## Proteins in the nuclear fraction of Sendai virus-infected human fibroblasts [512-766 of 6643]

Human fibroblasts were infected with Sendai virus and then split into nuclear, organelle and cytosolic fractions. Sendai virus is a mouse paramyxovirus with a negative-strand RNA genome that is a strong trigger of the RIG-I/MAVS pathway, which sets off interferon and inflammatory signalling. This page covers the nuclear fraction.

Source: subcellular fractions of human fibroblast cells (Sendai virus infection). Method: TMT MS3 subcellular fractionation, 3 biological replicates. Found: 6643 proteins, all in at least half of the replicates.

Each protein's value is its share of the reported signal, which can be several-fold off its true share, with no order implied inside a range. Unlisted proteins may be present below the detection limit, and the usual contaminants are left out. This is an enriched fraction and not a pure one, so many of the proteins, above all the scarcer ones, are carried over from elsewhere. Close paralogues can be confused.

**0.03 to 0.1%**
Acetyl-CoA acetyltransferase, mitochondrial (ACAT1): annotated in: mitochondrion; Long-chain-fatty-acid--CoA ligase 4 (ACSL4): annotated in: mitochondrion and peroxisome; Actin-related protein 3 (ACTR3): annotated in: cytoplasm and cytoskeleton; Activity-dependent neuroprotector homeobox protein (ADNP): annotated in: nucleus and chromosome; Apoptosis-inducing factor 1, mitochondrial (AIFM1): annotated in: mitochondrion and cytoplasm; Ankyrin repeat and LEM domain-containing protein 2 (ANKLE2): annotated in: endoplasmic reticulum; AP-2 complex subunit mu (AP2M1): annotated in: cell membrane and membrane; RNA helicase aquarius (AQR): annotated in: nucleus and nucleoplasm; Actin-related protein 2/3 complex subunit 3 (ARPC3): annotated in: cytoplasm and cytoskeleton; Activating signal cointegrator 1 complex subunit 3 (ASCC3): annotated in: nucleus and cytoplasm; Endoplasmic reticulum transmembrane helix translocase (ATP13A1): annotated in: endoplasmic reticulum; Plasma membrane calcium-transporting ATPase 4 (ATP2B4): annotated in: cell membrane and cell projection; Bromodomain adjacent to zinc finger domain protein 1A (BAZ1A): annotated in: nucleus; Ribosome biogenesis protein BMS1 homolog (BMS1): annotated in: nucleus and nucleolus; Ribosome biogenesis protein BRX1 homolog (BRIX1): annotated in: nucleus and nucleolus; TATA-binding protein-associated factor 172 (BTAF1): annotated in: nucleus; Mitotic checkpoint protein BUB3 (BUB3): annotated in: nucleus and chromosome; Caveolin-1 (CAV1): annotated in: Golgi and cell membrane.
Caveolae-associated protein 3 (CAVIN3): annotated in: cytoplasm and membrane; PAT complex subunit CCDC47 (CCDC47): annotated in: endoplasmic reticulum and rough endoplasmic reticulum membrane; T-complex protein 1 subunit zeta (CCT6A): annotated in: cytoplasm; T-complex protein 1 subunit eta (CCT7): annotated in: cytoplasm; Chromatin assembly factor 1 subunit A (CHAF1A): annotated in: nucleus; Chromosome alignment-maintaining phosphoprotein 1 (CHAMP1): annotated in: nucleus and chromosome; Chromodomain-helicase-DNA-binding protein 1 (CHD1): annotated in: nucleus and cytoplasm; Calcium homeostasis endoplasmic reticulum protein (CHERP): annotated in: cytoplasm and perinuclear region; Calponin-1 (CNN1); Coatomer subunit beta (COPB1): annotated in: cytoplasm and Golgi; Coatomer subunit beta' (COPB2): annotated in: cytoplasm and cytosol; Coatomer subunit gamma-1 (COPG1): annotated in: cytoplasm and Golgi; Cleavage and polyadenylation specificity factor subunit 6 (CPSF6): annotated in: nucleus and nucleoplasm; Cleavage and polyadenylation specificity factor subunit 7 (CPSF7): annotated in: nucleus and cytoplasm; Beta/gamma crystallin domain-containing protein 1 (CRYBG1); Citrate synthase, mitochondrial (CS): annotated in: mitochondrion; Cold shock domain-containing protein E1 (CSDE1): annotated in: cytoplasm and stress granule; Cysteine and glycine-rich protein 1 (CSRP1): annotated in: nucleus.
Catenin beta-1 (CTNNB1): annotated in: cytoplasm and nucleus; Beta-catenin-like protein 1 (CTNNBL1): annotated in: nucleus and cytoplasm; RNA polymerase-associated protein CTR9 homolog (CTR9): annotated in: nucleus; Homeobox protein cut-like 1 (CUX1): annotated in: nucleus; CWF19-like protein 1 (CWF19L1); Drebrin (DBN1): annotated in: cytoplasm and cell projection; Probable ATP-dependent RNA helicase DDX47 (DDX47): annotated in: nucleus and nucleolus; Desmin (DES): annotated in: cytoplasm and myofibril; ATP-dependent RNA helicase DHX30 (DHX30): annotated in: cytoplasm and mitochondrion; Pre-mRNA-splicing factor ATP-dependent RNA helicase PRP16 (DHX38): annotated in: nucleus; Dihydrolipoyl dehydrogenase, mitochondrial (DLD): annotated in: mitochondrion and nucleus; DnaJ homolog subfamily C member 13 (DNAJC13): annotated in: early endosome and early endosome membrane; DnaJ homolog subfamily C member 3 (DNAJC3): annotated in: endoplasmic reticulum; Deoxynucleotidyltransferase terminal-interacting protein 2 (DNTTIP2): annotated in: nucleus and nucleolus; Dedicator of cytokinesis protein 7 (DOCK7): annotated in: cell projection and axon; Proteasome adapter and scaffold protein ECM29 (ECPAS): annotated in: endoplasmic reticulum and endosome; Epidermal growth factor receptor (EGFR): annotated in: cell membrane and endoplasmic reticulum; Eukaryotic translation initiation factor 3 subunit B (EIF3B): annotated in: cytoplasm and stress granule.
Eukaryotic translation initiation factor 3 subunit C (EIF3C): annotated in: cytoplasm; Eukaryotic translation initiation factor 3 subunit D (EIF3D): annotated in: cytoplasm; Eukaryotic translation initiation factor 4B (EIF4B); ELAV-like protein 1 (ELAVL1): annotated in: cytoplasm and nucleus; Protein enabled homolog (ENAH): annotated in: cytoplasm and cytoskeleton; Ectonucleotide pyrophosphatase/phosphodiesterase family member 1 (ENPP1): annotated in: cell membrane and basolateral cell membrane; Bifunctional glutamate/proline--tRNA ligase (EPRS1): annotated in: cytoplasm and cytosol; Epidermal growth factor receptor kinase substrate 8 (EPS8): annotated in: cytoplasm and cell cortex; Erbin (ERBIN): annotated in: cell junction and hemidesmosome; Enhancer of rudimentary homolog (ERH): annotated in: nucleus; Endoplasmic reticulum resident protein 29 (ERP29): annotated in: endoplasmic reticulum and melanosome; Constitutive coactivator of PPAR-gamma-like protein 1 (FAM120A): annotated in: cytoplasm and cell membrane; Phenylalanine--tRNA ligase beta subunit (FARSB): annotated in: cytoplasm; Fibrillin-2 (FBN2): annotated in: secreted and extracellular space; Flap endonuclease 1 (FEN1): annotated in: nucleus and nucleolus; Peptidyl-prolyl cis-trans isomerase FKBP4 (FKBP4): annotated in: cytoplasm and cytosol; Peptidyl-prolyl cis-trans isomerase FKBP9 (FKBP9): annotated in: endoplasmic reticulum; Protein flightless-1 homolog (FLII): annotated in: nucleus and cytoplasm.
Fibronectin type-III domain-containing protein 3A (FNDC3A): annotated in: Golgi; Far upstream element-binding protein 3 (FUBP3): annotated in: nucleus; Polypeptide N-acetylgalactosaminyltransferase 2 (GALNT2): annotated in: Golgi and secreted; Aspartate aminotransferase, mitochondrial (GOT2): annotated in: mitochondrion and cell membrane; General transcription factor 3C polypeptide 4 (GTF3C4): annotated in: nucleus; Helicase-like transcription factor (HLTF): annotated in: cytoplasm and nucleus; High mobility group protein HMG-I/HMG-Y (HMGA1): annotated in: nucleus and chromosome; High mobility group protein B2 (HMGB2): annotated in: nucleus and chromosome; Heterogeneous nuclear ribonucleoprotein L-like (HNRNPLL); Heat shock 70 kDa protein 1B (HSPA1B): annotated in: cytoplasm and cytoskeleton; 17S U2 SnRNP complex component HTATSF1 (HTATSF1): annotated in: nucleus and chromosome; Isoleucine--tRNA ligase, mitochondrial (IARS2): annotated in: mitochondrion; Isocitrate dehydrogenase [NADP], mitochondrial (IDH2): annotated in: mitochondrion; Antiviral innate immune response effector IFIT1 (IFIT1): annotated in: cytoplasm; Cation-independent mannose-6-phosphate receptor (IGF2R): annotated in: Golgi and endosome membrane; Protein Red (IK): annotated in: nucleus and nucleoplasm; Inositol 1,4,5-trisphosphate-gated calcium channel ITPR3 (ITPR3): annotated in: endoplasmic reticulum and cytoplasmic vesicle; Lysine-specific demethylase 3B (KDM3B): annotated in: nucleus.
Kinesin-like protein KIF20A (KIF20A): annotated in: Golgi and cytoplasm; Kinesin-like protein KIF20B (KIF20B): annotated in: nucleus and cytoplasm; Kinesin-like protein KIFC1 (KIFC1): annotated in: nucleus and cytoplasm; Importin subunit beta-1 (KPNB1): annotated in: cytoplasm and nucleus; KRR1 small subunit processome component homolog (KRR1): annotated in: nucleus and nucleolus; Laminin subunit beta-2 (LAMB2): annotated in: secreted and extracellular space; La-related protein 1 (LARP1): annotated in: cytoplasm and cytoplasmic granule; Luc7-like protein 3 (LUC7L3): annotated in: nucleus; Core histone macro-H2A.1 (MACROH2A1): annotated in: nucleus and chromosome; Mitotic spindle assembly checkpoint protein MAD1 (MAD1L1): annotated in: nucleus and chromosome; Germinal-center associated nuclear protein (MCM3AP): annotated in: nucleus and nuclear pore complex; Protein LYRIC (MTDH): annotated in: endoplasmic reticulum and nucleus; Unconventional myosin-XVIIIa (MYO18A): annotated in: Golgi and cytoplasm; Nuclear receptor corepressor 1 (NCOR1): annotated in: nucleus; NADH-ubiquinone oxidoreductase 75 kDa subunit, mitochondrial (NDUFS1): annotated in: mitochondrion; MKI67 FHA domain-interacting nucleolar phosphoprotein (NIFK): annotated in: nucleus and nucleolus; Nucleolar protein 11 (NOL11): annotated in: nucleus and nucleolus; 5'-nucleotidase (NT5E): annotated in: cell membrane.
Nuclear pore complex protein Nup160 (NUP160): annotated in: nucleus and nuclear pore complex; Nucleoporin p54 (NUP54): annotated in: nucleus and nuclear pore complex; UDP-N-acetylglucosamine--peptide N-acetylglucosaminyltransferase 110 kDa subunit (OGT): annotated in: nucleus and cytoplasm; RNA polymerase II-associated factor 1 homolog (PAF1): annotated in: nucleus; Poly(rC)-binding protein 2 (PCBP2): annotated in: nucleus and cytoplasm; PDZ and LIM domain protein 5 (PDLIM5): annotated in: postsynaptic density and presynapse; Pescadillo homolog (PES1): annotated in: nucleus and nucleolus; Prohibitin 1 (PHB1): annotated in: mitochondrion and nucleus; PHD finger protein 3 (PHF3); Multifunctional procollagen lysine hydroxylase and glycosyltransferase LH3 (PLOD3): annotated in: rough endoplasmic reticulum and endoplasmic reticulum; Plastin-3 (PLS3): annotated in: cytoplasm; Plexin-B2 (PLXNB2): annotated in: cell membrane; Protein PML (PML): annotated in: nucleus and nucleoplasm; NADPH--cytochrome P450 reductase (POR): annotated in: endoplasmic reticulum; Serine/threonine-protein phosphatase PP1-alpha catalytic subunit (PPP1CA): annotated in: cytoplasm and nucleus; Protein phosphatase 1 regulatory subunit 12A (PPP1R12A): annotated in: cytoplasm and cytoskeleton; Protein regulator of cytokinesis 1 (PRC1): annotated in: nucleus and cytoplasm; Protein arginine N-methyltransferase 1 (PRMT1): annotated in: nucleus and nucleoplasm.
Proteasome subunit alpha type-1 (PSMA1): annotated in: cytoplasm and nucleus; 26S proteasome regulatory subunit 4 (PSMC1): annotated in: cytoplasm and nucleus; 26S proteasome regulatory subunit 8 (PSMC5): annotated in: cytoplasm and nucleus; 26S proteasome non-ATPase regulatory subunit 11 (PSMD11): annotated in: nucleus and cytoplasm; 26S proteasome non-ATPase regulatory subunit 2 (PSMD2); Tyrosine-protein phosphatase non-receptor type 13 (PTPN13): annotated in: cytoplasm and cytoskeleton; Rac GTPase-activating protein 1 (RACGAP1): annotated in: nucleus and cytoplasm; Double-strand-break repair protein rad21 homolog (RAD21): annotated in: nucleus and chromosome; RNA-binding protein Raly (RALY): annotated in: nucleus; Retinoblastoma-associated protein (RB1): annotated in: nucleus and cytoplasm; RNA-binding protein 10 (RBM10): annotated in: nucleus; Splicing factor 45 (RBM17): annotated in: nucleus; RNA-binding protein 26 (RBM26); Reticulocalbin-1 (RCN1): annotated in: endoplasmic reticulum; Replication factor C subunit 1 (RFC1): annotated in: nucleus; E3 ubiquitin-protein ligase RNF213 (RNF213): annotated in: cytoplasm and cytosol; Rho-associated protein kinase 2 (ROCK2): annotated in: cytoplasm and cell membrane; Replication protein A 70 kDa DNA-binding subunit (RPA1): annotated in: nucleus and pml body.
Large ribosomal subunit protein uL13 (RPL13A): annotated in: cytoplasm; Large ribosomal subunit protein eL14 (RPL14): annotated in: cytoplasm; Large ribosomal subunit protein uL14 (RPL23): annotated in: cytoplasm; Large ribosomal subunit protein uL23 (RPL23A): annotated in: cytoplasm and nucleus; Large ribosomal subunit protein eL34 (RPL34): annotated in: cytoplasm and cytosol; Large ribosomal subunit protein eL6 (RPL6): annotated in: cytoplasm and cytosol; Large ribosomal subunit protein uL6 (RPL9): annotated in: cytoplasm; Regulation of nuclear pre-mRNA domain-containing protein 2 (RPRD2); Small ribosomal subunit protein uS17 (RPS11): annotated in: cytoplasm and nucleus; Small ribosomal subunit protein uS15 (RPS13): annotated in: cytoplasm and nucleus; Small ribosomal subunit protein eS17 (RPS17): annotated in: cytoplasm and nucleus; Small ribosomal subunit protein eS19 (RPS19): annotated in: cytoplasm and nucleus; Small ribosomal subunit protein uS12 (RPS23): annotated in: cytoplasm and cytosol; Small ribosomal subunit protein eS24 (RPS24): annotated in: cytoplasm and nucleus; Small ribosomal subunit protein eS8 (RPS8): annotated in: cytoplasm and membrane; Small ribosomal subunit protein uS2 (RPSA): annotated in: cell membrane and cytoplasm; Ribosomal RNA processing protein 1 homolog A (RRP1): annotated in: nucleus and nucleolus; Ribosomal RNA processing protein 1 homolog B (RRP1B): annotated in: nucleus and nucleolus.
Ribosome biogenesis regulatory protein homolog (RRS1): annotated in: nucleus and nucleolus; Reticulon-4 (RTN4): annotated in: endoplasmic reticulum and cell membrane; RuvB-like 1 (RUVBL1): annotated in: nucleus and nucleoplasm; RuvB-like 2 (RUVBL2): annotated in: nucleus and nucleoplasm; Scaffold attachment factor B1 (SAFB): annotated in: nucleus; Sterol carrier protein 2 (SCP2): annotated in: peroxisome and cytoplasm; SERPINE1 mRNA-binding protein 1 (SERBP1): annotated in: cytoplasm and nucleus; Splicing factor 1 (SF1): annotated in: nucleus; Splicing factor 3A subunit 2 (SF3A2): annotated in: nucleus; Paired amphipathic helix protein Sin3a (SIN3A): annotated in: nucleus and nucleolus; Solute carrier family 25 member 3 (SLC25A3): annotated in: mitochondrion; ADP/ATP translocase 1 (SLC25A4): annotated in: mitochondrion and membrane; U1 small nuclear ribonucleoprotein A (SNRPA): annotated in: nucleus; U2 small nuclear ribonucleoprotein A' (SNRPA1): annotated in: nucleus; Small nuclear ribonucleoprotein-associated proteins B and B' (SNRPB): annotated in: cytoplasm and cytosol; Small nuclear ribonucleoprotein Sm D2 (SNRPD2): annotated in: cytoplasm and cytosol; SNW domain-containing protein 1 (SNW1): annotated in: nucleus; SPATS2-like protein (SPATS2L): annotated in: cytoplasm and nucleus.
Cytospin-A (SPECC1L): annotated in: cytoplasm and cytoskeleton; Msx2-interacting protein (SPEN): annotated in: nucleus; Sulfide:quinone oxidoreductase, mitochondrial (SQOR): annotated in: mitochondrion; Signal recognition particle subunit SRP68 (SRP68): annotated in: cytoplasm and nucleus; Serine/arginine-rich splicing factor 11 (SRSF11): annotated in: nucleus; Signal transducer and activator of transcription 1-alpha/beta (STAT1): annotated in: cytoplasm and nucleus; SUN domain-containing protein 2 (SUN2): annotated in: nucleus and endosome membrane; TAR DNA-binding protein 43 (TARDBP): annotated in: nucleus and cytoplasm; Protein TASOR (TASOR): annotated in: nucleus and chromosome; Transferrin receptor protein 1 (TFRC): annotated in: cell membrane and melanosome; THO complex subunit 1 (THOC1): annotated in: nucleus and nucleoplasm; Transmembrane emp24 domain-containing protein 10 (TMED10): annotated in: endoplasmic reticulum and Golgi; Transmembrane protein 43 (TMEM43): annotated in: endoplasmic reticulum and nucleus; 182 kDa tankyrase-1-binding protein (TNKS1BP1): annotated in: nucleus and cytoplasm; Tensin-1 (TNS1): annotated in: cell surface and cell junction; Tropomyosin alpha-3 chain (TPM3): annotated in: cytoplasm and cytoskeleton; Transformer-2 protein homolog beta (TRA2B): annotated in: nucleus; Triple functional domain protein (TRIO): annotated in: cytoplasm and cell projection.
TRIO and F-actin-binding protein (TRIOBP): annotated in: nucleus and cytoplasm; Pre-rRNA-processing protein TSR1 homolog (TSR1): annotated in: nucleus and nucleolus; Splicing factor U2AF 35 kDa subunit (U2AF1): annotated in: nucleus; Ubiquitin-like modifier-activating enzyme 1 (UBA1): annotated in: cytoplasm and mitochondrion; E3 ubiquitin-protein ligase UBR4 (UBR4): annotated in: cytoplasm and cytoskeleton; E3 UFM1-protein ligase 1 (UFL1): annotated in: endoplasmic reticulum and cytoplasm; Cytochrome b-c1 complex subunit 1, mitochondrial (UQCRC1): annotated in: mitochondrion; U3 small nucleolar RNA-associated protein 4 homolog (UTP4): annotated in: nucleus and nucleolus; Non-selective voltage-gated ion channel VDAC2 (VDAC2): annotated in: mitochondrion and membrane; WW domain-binding protein 11 (WBP11): annotated in: nucleus and cytoplasm; WD repeat-containing protein 43 (WDR43): annotated in: nucleus and nucleolus; Pre-mRNA-splicing factor SYF1 (XAB2): annotated in: nucleus; 14-3-3 protein epsilon (YWHAE): annotated in: nucleus and cytoplasm.

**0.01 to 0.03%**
ATP-binding cassette sub-family E member 1 (ABCE1): annotated in: cytoplasm and mitochondrion; Alkyldihydroxyacetonephosphate synthase, peroxisomal (AGPS): annotated in: peroxisome; Ribosome biogenesis protein BOP1 (BOP1): annotated in: nucleus and nucleolus; Caprin-1 (CAPRIN1): annotated in: cytoplasm and cytoplasmic ribonucleoprotein granule; Serine/threonine-protein kinase MRCK alpha (CDC42BPA): annotated in: cytoplasm and cell projection; Collagen alpha-1(V) chain (COL5A1): annotated in: secreted and extracellular space; Cleavage and polyadenylation specificity factor subunit 2 (CPSF2): annotated in: nucleus; Cleavage stimulation factor subunit 2 tau variant (CSTF2T): annotated in: nucleus; Cleavage stimulation factor subunit 3 (CSTF3): annotated in: nucleus; Transcriptional repressor CTCF (CTCF): annotated in: nucleus and nucleoplasm; Cathepsin B (CTSB): annotated in: lysosome and melanosome.
Cytochrome c (CYCS): annotated in: mitochondrion; ATP-dependent RNA helicase DHX8 (DHX8): annotated in: nucleus; Probable rRNA-processing protein EBP2 (EBNA1BP2): annotated in: nucleus and nucleolus; Eukaryotic initiation factor 4A-I (EIF4A1): annotated in: cytoplasm and perinuclear region; Eukaryotic initiation factor 4A-II (EIF4A2); Epidermal growth factor receptor substrate 15-like 1 (EPS15L1): annotated in: cell membrane and nucleus; HLA class I histocompatibility antigen, A alpha chain (HLA-A): annotated in: cell membrane and endoplasmic reticulum; Interferon-induced protein with tetratricopeptide repeats 3 (IFIT3): annotated in: cytoplasm and mitochondrion; Integrin alpha-2 (ITGA2): annotated in: membrane; Integrin alpha-5 (ITGA5): annotated in: cell membrane and cell junction; La-related protein 7 (LARP7): annotated in: nucleus and nucleoplasm.
Mitochondrial proton/calcium exchanger protein (LETM1): annotated in: mitochondrion; Protein ERGIC-53 (LMAN1): annotated in: endoplasmic reticulum and Golgi; Lysyl oxidase homolog 2 (LOXL2): annotated in: secreted and extracellular space; Negative elongation factor E (NELFE): annotated in: nucleus and chromosome; Pogo transposable element with ZNF domain (POGZ): annotated in: nucleus and chromosome; Serine/threonine-protein phosphatase 2A 65 kDa regulatory subunit A alpha isoform (PPP2R1A): annotated in: cytoplasm and nucleus; U4/U6 small nuclear ribonucleoprotein Prp31 (PRPF31): annotated in: nucleus and cajal body; Peripherin (PRPH): annotated in: cytoplasm and cytoskeleton; 26S proteasome regulatory subunit 10B (PSMC6): annotated in: cytoplasm and nucleus; 26S proteasome non-ATPase regulatory subunit 12 (PSMD12); 26S proteasome non-ATPase regulatory subunit 3 (PSMD3).
Ras-related protein Rab-7a (RAB7A): annotated in: cytoplasmic vesicle and phagosome membrane; RNA-binding protein 15 (RBM15): annotated in: nucleus and nucleoplasm; RNA-binding protein 3 (RBM3): annotated in: nucleus and cytoplasm; RNA-binding protein 4 (RBM4): annotated in: nucleus and nucleolus; Replication factor C subunit 4 (RFC4): annotated in: nucleus; Small ribosomal subunit protein eS10 (RPS10): annotated in: cytoplasm and nucleus; Small ribosomal subunit protein eS7 (RPS7): annotated in: cytoplasm and cytoskeleton; WD40 repeat-containing protein SMU1 (SMU1): annotated in: cytoplasm and nucleus; Protein O-mannosyl-transferase TMTC3 (TMTC3): annotated in: membrane and endoplasmic reticulum; WD repeat-containing protein 36 (WDR36): annotated in: nucleus and nucleolus; WD repeat-containing protein 75 (WDR75): annotated in: nucleus and nucleolus.